**Vitis vinifera VIT_14s0060g01510 (Importin subunit alpha) [D7UA03]**

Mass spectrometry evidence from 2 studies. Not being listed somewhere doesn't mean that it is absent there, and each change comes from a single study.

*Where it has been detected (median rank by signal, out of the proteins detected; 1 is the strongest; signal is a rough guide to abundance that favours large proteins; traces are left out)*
  berry mesocarp [#720 of 1400 (1 study)]
  leaf [#1900 of 2900 (1 study)]
  leaf (Vitis vinifera with Grapevine red blotch virus) [#2100 of 3000 (1 study)]
  leaf petiole (Vitis vinifera with Grapevine red blotch virus) [#2800 of 4000 (1 study)]